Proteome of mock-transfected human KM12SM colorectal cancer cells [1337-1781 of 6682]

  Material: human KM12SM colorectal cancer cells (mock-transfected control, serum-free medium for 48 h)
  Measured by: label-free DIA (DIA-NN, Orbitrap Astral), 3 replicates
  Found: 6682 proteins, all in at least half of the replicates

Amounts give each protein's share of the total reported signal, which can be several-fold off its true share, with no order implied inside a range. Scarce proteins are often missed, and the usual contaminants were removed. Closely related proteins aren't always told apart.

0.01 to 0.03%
  ABCF1 – ATP-binding cassette sub-family F member 1
  ABCF2 – ATP-binding cassette sub-family F member 2
  ABI1 – Abl interactor 1
  ACAA1 – 3-ketoacyl-CoA thiolase, peroxisomal
  ACAD9 – Complex I assembly factor ACAD9, mitochondrial
  ACBD5 – Acyl-CoA-binding domain-containing protein 5
  ACY1 – Aminoacylase-1
  AK1 – Adenylate kinase isoenzyme 1
  AKAP17A – A-kinase anchor protein 17A
  ALDH4A1 – Delta-1-pyrroline-5-carboxylate dehydrogenase, mitochondrial
  ALG5 – Dolichyl-phosphate beta-glucosyltransferase
  ANLN – Anillin
  AP1B1 – AP-1 complex subunit beta-1
  AP3B1 – AP-3 complex subunit beta-1
  APOO – MICOS complex subunit MIC26
  ARL2 – ADP-ribosylation factor-like protein 2
  ATP5IF1 – ATPase inhibitor, mitochondrial
  ATP6V1H – V-type proton ATPase subunit H
  BAIAP2L1 – BAR/IMD domain-containing adapter protein 2-like 1
  BDH1 – D-beta-hydroxybutyrate dehydrogenase, mitochondrial
  BLVRA – Biliverdin reductase A
  BPNT2 – Golgi-resident adenosine 3',5'-bisphosphate 3'-phosphatase
  BROX – BRO1 domain-containing protein BROX
  BUD31 – Protein BUD31 homolog
  C1D – Nuclear nucleic acid-binding protein C1D
  CAD – Multifunctional protein CAD
  CARM1 – Histone-arginine methyltransferase CARM1
  CBFB – Core-binding factor subunit beta
  CCDC6 – Coiled-coil domain-containing protein 6
  CCNB1 – G2/mitotic-specific cyclin-B1
  CD109 – CD109 antigen
  CDC5L – Cell division cycle 5-like protein
  CDIPT – CDP-diacylglycerol--inositol 3-phosphatidyltransferase
  CDKN2AIP – CDKN2A-interacting protein
  CFAP20 – Cilia- and flagella-associated protein 20
  CIAO1 – Probable cytosolic iron-sulfur protein assembly protein CIAO1
  CISD2 – CDGSH iron-sulfur domain-containing protein 2
  CKAP5 – Cytoskeleton-associated protein 5
  CMBL – Carboxymethylenebutenolidase homolog
  CNN3 – Calponin-3
  COASY – Bifunctional coenzyme A synthase
  COG4 – Conserved oligomeric Golgi complex subunit 4
  COPS3 – COP9 signalosome complex subunit 3
  COQ9 – Ubiquinone biosynthesis protein COQ9, mitochondrial
  COX20 – Cytochrome c oxidase assembly protein COX20, mitochondrial
  CPT1A – Carnitine O-palmitoyltransferase 1, liver isoform
  CRK – Adapter molecule crk
  CSTF1 – Cleavage stimulation factor subunit 1
  CTPS1 – CTP synthase 1
  CUL1 – Cullin-1
  CUL2 – Cullin-2
  CUL5 – Cullin-5
  CYBA – Cytochrome b-245 light chain
  DBT – Lipoamide acyltransferase component of branched-chain alpha-keto acid dehydrogenase complex, mitochondrial
  DDRGK1 – DDRGK domain-containing protein 1
  DERL1 – Derlin-1
  DFFA – DNA fragmentation factor subunit alpha
  DHRS1 – Dehydrogenase/reductase SDR family member 1
  DSP – Desmoplakin
  EDC3 – Enhancer of mRNA-decapping protein 3
  EEF1E1 – Eukaryotic translation elongation factor 1 epsilon-1
  EIF2B1 – Translation initiation factor eIF2B subunit alpha
  EMC6 – ER membrane protein complex subunit 6
  EMG1 – Ribosomal RNA small subunit methyltransferase NEP1
  EML4 – Echinoderm microtubule-associated protein-like 4
  ENOPH1 – Enolase-phosphatase E1
  EPHA2 – Ephrin type-A receptor 2
  EPS8 – Epidermal growth factor receptor kinase substrate 8
  EXOSC2 – Exosome complex component RRP4
  FAM107B – Protein FAM107B
  FMR1 – Fragile X messenger ribonucleoprotein 1
  FOXK1 – Forkhead box protein K1
  FOXRED1 – FAD-dependent oxidoreductase domain-containing protein 1
  FXR1 – RNA-binding protein FXR1
  GDA – Guanine deaminase
  GIGYF2 – GRB10-interacting GYF protein 2
  GLS – Glutaminase kidney isoform, mitochondrial
  GNA11 – Guanine nucleotide-binding protein subunit alpha-11
  GNAQ – Guanine nucleotide-binding protein G(q) subunit alpha
  GOLGA1 – Golgin subfamily A member 1
  GORASP2 – Golgi reassembly-stacking protein 2
  GPT2 – Alanine aminotransferase 2
  GTF2F2 – General transcription factor IIF subunit 2
  GTF3C5 – General transcription factor 3C polypeptide 5
  HMGN2 – Non-histone chromosomal protein HMG-17
  HMOX2 – Heme oxygenase 2
  HSPA14 – Heat shock 70 kDa protein 14
  HUWE1 – E3 ubiquitin-protein ligase HUWE1
  IK – Protein Red
  ISCU – Iron-sulfur cluster assembly enzyme ISCU
  JAK1 – Tyrosine-protein kinase JAK1
  KIF2A – Kinesin-like protein KIF2A
  KLC2 – Kinesin light chain 2
  KLC4 – Kinesin light chain 4
  KPNA6 – Importin subunit alpha-7
  LARP7 – La-related protein 7
  LARS2 – Leucine--tRNA ligase, mitochondrial
  LIG1 – DNA ligase 1
  LLGL2 – LLGL scribble cell polarity complex component 2
  LRATD2 – Protein LRATD2
  LRBA – Lipopolysaccharide-responsive and beige-like anchor protein
  LRRK1 – Leucine-rich repeat serine/threonine-protein kinase 1
  LUC7L3 – Luc7-like protein 3
  LYZ – Lysozyme C
  M6PR – Cation-dependent mannose-6-phosphate receptor
  MAPK14 – Mitogen-activated protein kinase 14
  MBOAT7 – Membrane-bound acylglycerophosphatidylinositol O-acyltransferase MBOAT7
  MCM2 – DNA replication licensing factor MCM2
  MCM6 – DNA replication licensing factor MCM6
  MCM7 – DNA replication licensing factor MCM7
  METAP1 – Methionine aminopeptidase 1
  MRPL17 – Large ribosomal subunit protein bL17m
  MRPL58 – Large ribosomal subunit protein mL62
  MRPS27 – Small ribosomal subunit protein mS27
  MRPS7 – Small ribosomal subunit protein uS7m
  MSI2 – RNA-binding protein Musashi homolog 2
  MTA2 – Metastasis-associated protein MTA2
  MTX1 – Metaxin-1
  NAA25 – N-alpha-acetyltransferase 25, NatB auxiliary subunit
  NCBP1 – Nuclear cap-binding protein subunit 1
  NCK1 – SH2/SH3 adapter protein NCK1
  NDUFA8 – NADH dehydrogenase [ubiquinone] 1 alpha subcomplex subunit 8
  NDUFAF3 – NADH dehydrogenase [ubiquinone] 1 alpha subcomplex assembly factor 3
  NDUFAF4 – NADH dehydrogenase [ubiquinone] 1 alpha subcomplex assembly factor 4
  NDUFB5 – NADH dehydrogenase [ubiquinone] 1 beta subcomplex subunit 5, mitochondrial
  NDUFS1 – NADH-ubiquinone oxidoreductase 75 kDa subunit, mitochondrial
  NDUFV1 – NADH dehydrogenase [ubiquinone] flavoprotein 1, mitochondrial
  NEK7 – Serine/threonine-protein kinase Nek7
  NFS1 – Cysteine desulfurase
  NLN – Neurolysin, mitochondrial
  NOB1 – RNA-binding protein NOB1
  NOC2L – Nucleolar complex protein 2 homolog
  NSDHL – Sterol-4-alpha-carboxylate 3-dehydrogenase, decarboxylating
  NUMA1 – Nuclear mitotic apparatus protein 1
  NUP133 – Nuclear pore complex protein Nup133
  NUP214 – Nuclear pore complex protein Nup214
  NUP37 – Nucleoporin Nup37
  NUP85 – Nuclear pore complex protein Nup85
  NUP98 – Nuclear pore complex protein Nup98-Nup96
  NXF1 – Nuclear RNA export factor 1
  OAS3 – 2'-5'-oligoadenylate synthase 3
  OSBP – Oxysterol-binding protein 1
  PAK2 – Serine/threonine-protein kinase PAK 2
  PAM16 – Mitochondrial import inner membrane translocase subunit TIM16
  PCMT1 – Protein-L-isoaspartate(D-aspartate) O-methyltransferase
  PCNX3 – Pecanex-like protein 3
  PCYOX1 – Prenylcysteine oxidase 1
  PDE12 – 2',5'-phosphodiesterase 12
  PDIA5 – Protein disulfide-isomerase A5
  PDXK – Pyridoxal kinase
  PFAS – Phosphoribosylformylglycinamidine synthase
  PGM3 – Phosphoacetylglucosamine mutase
  PIN1 – Peptidyl-prolyl cis-trans isomerase NIMA-interacting 1
  PKP2 – Plakophilin-2
  PLAA – Phospholipase A-2-activating protein
  PLBD1 – Phospholipase B-like 1
  PLBD2 – Putative phospholipase B-like 2
  PLEK2 – Pleckstrin-2
  PLIN3 – Perilipin-3
  PMPCB – Mitochondrial-processing peptidase subunit beta
  PNN – Pinin
  PNPO – Pyridoxine-5'-phosphate oxidase
  POP1 – Ribonucleases P/MRP protein subunit POP1
  POTEJ – POTE ankyrin domain family member J
  PPCS – Phosphopantothenate--cysteine ligase
  PPIL4 – Peptidyl-prolyl cis-trans isomerase-like 4
  PPME1 – Protein phosphatase methylesterase 1
  PRC1 – Protein regulator of cytokinesis 1
  PRPSAP2 – Phosphoribosyl pyrophosphate synthase-associated protein 2
  PRRC2B – Protein PRRC2B
  PSIP1 – PC4 and SFRS1-interacting protein
  PSMB4 – Proteasome subunit beta type-4
  PSMB9 – Proteasome subunit beta type-9
  RAB11FIP1 – Rab11 family-interacting protein 1
  RAB18 – Ras-related protein Rab-18
  RAB28 – Ras-related protein Rab-28
  RAVER1 – Ribonucleoprotein PTB-binding 1
  RBM10 – RNA-binding protein 10
  RDH11 – Retinol dehydrogenase 11
  REEP5 – Receptor expression-enhancing protein 5
  RELA – Transcription factor p65
  RFC4 – Replication factor C subunit 4
  RFC5 – Replication factor C subunit 5
  RNMT – mRNA cap guanine-N(7) methyltransferase
  RRM1 – Ribonucleoside-diphosphate reductase large subunit
  RRP12 – RRP12-like protein
  RRP1B – Ribosomal RNA processing protein 1 homolog B
  RRP9 – U3 small nucleolar RNA-interacting protein 2
  S100A16 – Protein S100-A16
  S100A4 – Protein S100-A4
  SAMHD1 – Deoxynucleoside triphosphate triphosphohydrolase SAMHD1
  SEC13 – Protein SEC13 homolog
  SEC16A – Protein transport protein Sec16A
  SEC31A – Protein transport protein Sec31A
  SFXN3 – Sideroflexin-3
  SHMT1 – Serine hydroxymethyltransferase, cytosolic
  SLC27A4 – Long-chain fatty acid transport protein 4
  SLC7A1 – High affinity cationic amino acid transporter 1
  SMARCA4 – SWI/SNF-related matrix-associated actin-dependent regulator of chromatin subfamily A member 4
  SMN1 – Survival motor neuron protein
  SMOC1 – SPARC-related modular calcium-binding protein 1
  SMS – Spermine synthase
  SMU1 – WD40 repeat-containing protein SMU1
  SNRPA – U1 small nuclear ribonucleoprotein A
  SNW1 – SNW domain-containing protein 1
  SNX12 – Sorting nexin-12
  SNX5 – Sorting nexin-5
  SPAG9 – C-Jun-amino-terminal kinase-interacting protein 4
  SPCS2 – Signal peptidase complex subunit 2
  SPR – Sepiapterin reductase
  SRC – Proto-oncogene tyrosine-protein kinase Src
  SUPT16H – FACT complex subunit SPT16
  SUPT5H – Transcription elongation factor SPT5
  SYPL1 – Synaptophysin-like protein 1
  TAP2 – Antigen peptide transporter 2
  TBC1D4 – TBC1 domain family member 4
  TEX264 – Testis-expressed protein 264
  TFAM – Transcription factor A, mitochondrial
  THOP1 – Thimet oligopeptidase
  TJP2 – Tight junction protein 2
  TMA16 – Translation machinery-associated protein 16
  TMEM214 – Transmembrane protein 214
  TMEM63A – Mechanosensitive cation channel TMEM63A
  TMTC3 – Protein O-mannosyl-transferase TMTC3
  TRIM25 – E3 ubiquitin/ISG15 ligase TRIM25
  TSG101 – Tumor susceptibility gene 101 protein
  TWF2 – Twinfilin-2
  U2SURP – U2 snRNP-associated SURP motif-containing protein
  UBA2 – SUMO-activating enzyme subunit 2
  UBR4 – E3 ubiquitin-protein ligase UBR4
  UCHL5 – Ubiquitin carboxyl-terminal hydrolase isozyme L5
  UFL1 – E3 UFM1-protein ligase 1
  UNC45A – Protein unc-45 homolog A
  UQCRB – Cytochrome b-c1 complex subunit 7
  UTP20 – Small subunit processome component 20 homolog
  WBP11 – WW domain-binding protein 11
  WDR18 – WD repeat-containing protein 18
  XPO5 – Exportin-5
  XRN2 – 5'-3' exoribonuclease 2
  YARS2 – Tyrosine--tRNA ligase, mitochondrial
  ZRANB2 – Zinc finger Ran-binding domain-containing protein 2

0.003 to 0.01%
  ABCF3 – ATP-binding cassette sub-family F member 3
  ACSL3 – Fatty acid CoA ligase Acsl3
  ADD1 – Alpha-adducin
  ADO – 2-aminoethanethiol dioxygenase
  ADPRS – ADP-ribosylhydrolase ARH3
  ADSL – Adenylosuccinate lyase
  AGPS – Alkyldihydroxyacetonephosphate synthase, peroxisomal
  AHR – Aryl hydrocarbon receptor
  ALDH6A1 – Methylmalonate-semialdehyde/malonate-semialdehyde dehydrogenase [acylating], mitochondrial
  AP1M1 – AP-1 complex subunit mu-1
  AP3D1 – AP-3 complex subunit delta-1
  ARFIP1 – Arfaptin-1
  ARHGAP17 – Rho GTPase-activating protein 17
  ARHGAP18 – Rho GTPase-activating protein 18
  ARMC10 – Armadillo repeat-containing protein 10
  ASL – Argininosuccinate lyase
  BCCIP – BRCA2 and CDKN1A-interacting protein
  BOLA2 – BolA-like protein 2
  CAB39 – Calcium-binding protein 39
  CCDC25 – Coiled-coil domain-containing protein 25
  CCDC51 – Mitochondrial potassium channel
  CDC73 – Parafibromin
  CDK6 – Cyclin-dependent kinase 6
  CELF1 – CUGBP Elav-like family member 1
  CHERP – Calcium homeostasis endoplasmic reticulum protein
  CIT – Citron Rho-interacting kinase
  CLTB – Clathrin light chain B
  CLUH – Clustered mitochondria protein homolog
  CMTM4 – CKLF-like MARVEL transmembrane domain-containing protein 4
  CNN2 – Calponin-2
  CNOT10 – CCR4-NOT transcription complex subunit 10
  CNOT3 – CCR4-NOT transcription complex subunit 3
  COA3 – Cytochrome c oxidase assembly factor 3 homolog, mitochondrial
  COPG2 – Coatomer subunit gamma-2
  COPS4 – COP9 signalosome complex subunit 4
  CORO1B – Coronin-1B
  COX5B – Cytochrome c oxidase subunit 5B, mitochondrial
  CRKL – Crk-like protein
  CSDE1 – Cold shock domain-containing protein E1
  CSTB – Cystatin-B
  CTBP2 – C-terminal-binding protein 2
  CTNNBL1 – Beta-catenin-like protein 1
  CYB5R1 – NADH-cytochrome b5 reductase 1
  CYP51A1 – Lanosterol 14-alpha demethylase
  DARS2 – Aspartate--tRNA ligase, mitochondrial
  DCK – Deoxycytidine kinase
  DCTN1 – Dynactin subunit 1
  DCTN3 – Dynactin subunit 3
  DDX42 – ATP-dependent RNA helicase DDX42
  DHX30 – ATP-dependent RNA helicase DHX30
  DNAJA1 – DnaJ homolog subfamily A member 1
  DNAJC3 – DnaJ homolog subfamily C member 3
  DYNC1LI2 – Cytoplasmic dynein 1 light intermediate chain 2
  ECT2 – Protein ECT2
  EIF2A – Eukaryotic translation initiation factor 2A
  ELOB – Elongin-B
  EMC2 – ER membrane protein complex subunit 2
  ENDOG – Endonuclease G, mitochondrial
  ERGIC3 – Endoplasmic reticulum-Golgi intermediate compartment protein 3
  ESYT2 – Extended synaptotagmin-2
  EXOSC8 – Exosome complex component RRP43
  EXOSC9 – Exosome complex component RRP45
  FAHD1 – Oxaloacetate tautomerase FAHD1, mitochondrial
  FLII – Protein flightless-1 homolog
  GALNT2 – Polypeptide N-acetylgalactosaminyltransferase 2
  GAPVD1 – GTPase-activating protein and VPS9 domain-containing protein 1
  GATM – Glycine amidinotransferase, mitochondrial
  GMPR2 – GMP reductase 2
  GPAA1 – GPI-anchor transamidase component GPAA1
  GPD1L – Glycerol-3-phosphate dehydrogenase 1-like protein
  GPS1 – COP9 signalosome complex subunit 1
  GRK6 – G protein-coupled receptor kinase 6
  GTPBP4 – GTP-binding protein 4
  HARS2 – Histidine--tRNA ligase, mitochondrial
  HIBCH – 3-hydroxyisobutyryl-CoA hydrolase, mitochondrial
  HMGCL – Hydroxymethylglutaryl-CoA lyase, mitochondrial
  HSPH1 – Heat shock protein 105 kDa
  HTATIP2 – Protein HTATIP2
  HTATSF1 – 17S U2 SnRNP complex component HTATSF1
  IFT25 – Intraflagellar transport protein 25 homolog
  IGF2BP3 – Insulin-like growth factor 2 mRNA-binding protein 3
  INPP1 – Inositol polyphosphate 1-phosphatase
  IQGAP2 – Ras GTPase-activating-like protein IQGAP2
  IRF3 – Interferon regulatory factor 3
  KIFBP – KIF-binding protein
  KLC1 – Kinesin light chain 1
  LCMT1 – Leucine carboxyl methyltransferase 1
  LGMN – Legumain
  LMO7 – LIM domain only protein 7
  LNPEP – Leucyl-cystinyl aminopeptidase
  LSG1 – Large subunit GTPase 1 homolog
  LSM6 – U6 snRNA-associated Sm-like protein LSm6
  MCCC1 – Methylcrotonoyl-CoA carboxylase subunit alpha, mitochondrial
  MGST2 – Microsomal glutathione S-transferase 2
  MICOS13 – MICOS complex subunit MIC13
  MISP – Mitotic interactor and substrate of PLK1
  MLKL – Mixed lineage kinase domain-like protein
  MPI – Mannose-6-phosphate isomerase
  MRPL11 – Large ribosomal subunit protein uL11m
  MRPS15 – Small ribosomal subunit protein uS15m
  MRPS18B – Small ribosomal subunit protein mS40
  MRPS6 – Small ribosomal subunit protein bS6m
  MTCH1 – Mitochondrial carrier homolog 1
  MVD – Diphosphomevalonate decarboxylase
  MVP – Major vault protein
  MYG1 – MYG1 exonuclease
  MYO6 – Unconventional myosin-VI
  NCBP2 – Nuclear cap-binding protein subunit 2
  NCOA5 – Nuclear receptor coactivator 5
  NCSTN – Nicastrin
  NDUFA4 – Cytochrome c oxidase subunit NDUFA4
  NDUFB9 – NADH dehydrogenase [ubiquinone] 1 beta subcomplex subunit 9
  NDUFC2 – NADH dehydrogenase [ubiquinone] 1 subunit C2
  NFIC – Nuclear factor 1 C-type
  NHLRC2 – NHL repeat-containing protein 2
  NMT1 – Glycylpeptide N-tetradecanoyltransferase 1
  NOL10 – Nucleolar protein 10
  NOL4L – Nucleolar protein 4-like
  NOP16 – Nucleolar protein 16
  NPTN – Neuroplastin
  NT5C3A – Cytosolic 5'-nucleotidase 3A
  NUDCD2 – NudC domain-containing protein 2
  NUDT4 – Diphosphoinositol polyphosphate phosphohydrolase 2
  NUP88 – Nuclear pore complex protein Nup88
  OGFR – Opioid growth factor receptor
  PAK1 – Serine/threonine-protein kinase PAK 1
  PDCD11 – Protein RRP5 homolog
  PDS5A – Sister chromatid cohesion protein PDS5 homolog A
  PEPD – Xaa-Pro dipeptidase
  PGP – Glycerol-3-phosphate phosphatase
  PGRMC2 – Membrane-associated progesterone receptor component 2
  PIR – Pirin
  PKP3 – Plakophilin-3
  PLCB3 – 1-phosphatidylinositol 4,5-bisphosphate phosphodiesterase beta-3
  PLCH1 – 1-phosphatidylinositol 4,5-bisphosphate phosphodiesterase eta-1
  PODXL – Podocalyxin
  POLDIP2 – Polymerase delta-interacting protein 2
  POLR2B – DNA-directed RNA polymerase II subunit RPB2
  POLR2H – DNA-directed RNA polymerases I, II, and III subunit RPABC3
  PPHLN1 – Periphilin-1
  PPP1R21 – Protein phosphatase 1 regulatory subunit 21
  PPP5C – Serine/threonine-protein phosphatase 5
  PRAF2 – PRA1 family protein 2
  PRDM2 – PR domain zinc finger protein 2
  PSMF1 – Proteasome inhibitor PI31 subunit
  PTBP3 – Polypyrimidine tract-binding protein 3
  PTCD3 – Small ribosomal subunit protein mS39
  PTGES2 – Prostaglandin E synthase 2
  PTGFRN – Prostaglandin F2 receptor negative regulator
  PTK2 – Focal adhesion kinase 1
  PURA – Transcriptional activator protein Pur-alpha
  PYCR3 – Pyrroline-5-carboxylate reductase 3
  RAB1B – Ras-related protein Rab-1B
  RAD23A – UV excision repair protein RAD23 homolog A
  RBBP6 – E3 ubiquitin-protein ligase RBBP6
  RBM15 – RNA-binding protein 15
  RBM25 – RNA-binding protein 25
  RFC2 – Replication factor C subunit 2
  RHOT2 – Mitochondrial Rho GTPase 2
  RIDA – 2-iminobutanoate/2-iminopropanoate deaminase
  RIOK1 – Serine/threonine-protein kinase RIO1
  RMDN1 – Regulator of microtubule dynamics protein 1
  RPS23 – Small ribosomal subunit protein uS12
  RPS6KA3 – Ribosomal protein S6 kinase alpha-3
  SART1 – U4/U6.U5 tri-snRNP-associated protein 1
  SCO1 – Protein SCO1 homolog, mitochondrial
  SH3GL1 – Endophilin-A2
  SKIC8 – Superkiller complex protein 8
  SON – Protein SON
  SOX9 – Transcription factor SOX-9
  SPINT1 – Kunitz-type protease inhibitor 1
  SPTLC1 – Serine palmitoyltransferase 1
  SRP14 – Signal recognition particle 14 kDa protein
  SRPK1 – SRSF protein kinase 1
  SSRP1 – FACT complex subunit SSRP1
  STARD9 – StAR-related lipid transfer protein 9
  STAU1 – Double-stranded RNA-binding protein Staufen homolog 1
  STK24 – Serine/threonine-protein kinase 24
  STX5 – Syntaxin-5
  STXBP2 – Syntaxin-binding protein 2
  STXBP3 – Syntaxin-binding protein 3
  SYMPK – Symplekin
  TACC2 – Transforming acidic coiled-coil-containing protein 2
  TAPBP – Tapasin
  TBL1XR1 – F-box-like/WD repeat-containing protein TBL1XR1
  THBS2 – Thrombospondin-2
  THOC3 – THO complex subunit 3
  TIMM50 – Mitochondrial import inner membrane translocase subunit TIM50
  TKFC – Triokinase/FMN cyclase
  TMCO1 – Calcium load-activated calcium channel
  TMED3 – Transmembrane emp24 domain-containing protein 3
  TMEM43 – Transmembrane protein 43
  TMOD3 – Tropomodulin-3
  TNPO2 – Transportin-2
  TPMT – Thiopurine S-methyltransferase
  TPX2 – Targeting protein for Xklp2
  TTC19 – Tetratricopeptide repeat protein 19, mitochondrial
  TTC38 – Tetratricopeptide repeat protein 38
  UBA6 – Ubiquitin-like modifier-activating enzyme 6
  UBE3A – Ubiquitin-protein ligase E3A
  USP39 – Ubiquitin carboxyl-terminal hydrolase 39
  VAC14 – Protein VAC14 homolog
  VAT1 – Synaptic vesicle membrane protein VAT-1 homolog
  YTHDF2 – YTH domain-containing family protein 2